GNAT2 (Guanine nucleotide-binding protein G(t) subunit alpha-2) in Homo sapiens [P19087]

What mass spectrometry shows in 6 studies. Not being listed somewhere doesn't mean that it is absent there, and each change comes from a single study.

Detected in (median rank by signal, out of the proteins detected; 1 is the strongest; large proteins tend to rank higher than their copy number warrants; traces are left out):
- parietal cortex | #63 of 3700 (1 study)
- anus | #61 of 2600 (1 study)
- occipital cortex | #80 of 3800 (1 study)
- medulla oblongata | #130 of 2900 (1 study)
- appendix | #160 of 2000 (1 study)
- adrenal gland | #250 of 3600 (1 study)
- retina | #600 of 4100 (2 studies, 130 to 1100)
- endometrium | #1100 of 4000 (1 study)
- testis | #1400 of 2000 (1 study)
- hCMEC/D3 cells | #1900 of 3200 (1 study)

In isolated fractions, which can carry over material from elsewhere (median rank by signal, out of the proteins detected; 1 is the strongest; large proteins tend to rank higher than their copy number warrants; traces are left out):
- retina, extracellular vesicles | #80 of 1300 (1 study)

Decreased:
- hypospermatogenesis vs obstructive azoospermia with normal spermatogenesis [formalin-fixed paraffin-embedded testis biopsies from men with azoospermia]: 1.6-fold (n=9)
- Sertoli cell only syndrome vs obstructive azoospermia with normal spermatogenesis [formalin-fixed paraffin-embedded testis biopsies from men with azoospermia]: 1.8-fold (n=9)
- etoposide-resistant WERI-ETOR vs parental WERI-RB1 [human WERI-RB1 retinoblastoma cells]: 3.9-fold (n=5)